Title: SCO1965 – Export associated protein in Streptomyces coelicolor

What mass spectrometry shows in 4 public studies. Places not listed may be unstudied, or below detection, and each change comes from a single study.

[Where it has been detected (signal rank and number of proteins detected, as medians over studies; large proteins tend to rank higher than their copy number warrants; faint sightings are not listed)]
• cultured cells — rank 170 of 1900 (4 studies, 87 to 180)

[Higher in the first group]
• 41 h vs 29 h after inoculation (after vs before phosphate depletion), in mycelium of Streptomyces coelicolor M145 from batch fermentations: 1.6x (n=3)
• M1152 vs M145 at 33 h after inoculation, in mycelium of Streptomyces coelicolor M1152 from batch fermentations vs mycelium of Streptomyces coelicolor M145 from batch fermentations: 1.8x (n=3)
• strain 2H1A vs wild type, in Streptomyces coelicolor colonies grown on SFM agar: 1.7x (n=3)